# Type I cytokeratin (cyt1) in Danio rerio

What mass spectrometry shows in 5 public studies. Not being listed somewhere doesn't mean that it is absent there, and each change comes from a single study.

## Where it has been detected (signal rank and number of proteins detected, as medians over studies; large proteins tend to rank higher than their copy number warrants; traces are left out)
* larval trunk	rank 16 of 5700 (1 study)
* endothelial cells	rank 24 of 2000 (1 study)
* larva	rank 86 of 1300 (1 study)
* embryo	rank 92 of 1000 (2 studies, 16 to 170)